# LOC123190979 (DJ-1/PfpI domain-containing protein), Triticum aestivum

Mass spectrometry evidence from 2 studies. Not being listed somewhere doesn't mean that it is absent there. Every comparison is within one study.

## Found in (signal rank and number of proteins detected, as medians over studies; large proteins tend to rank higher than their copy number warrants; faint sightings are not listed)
• leaf — #630 of 4100 (1 study)
• root — #1700 of 6100 (1 study)

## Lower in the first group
• leaves of hydroponically grown wheat seedlings (cultivar Leningradskaya 6); drought (20% PEG-6000, 8 days) vs control: 1.7-fold (n=3)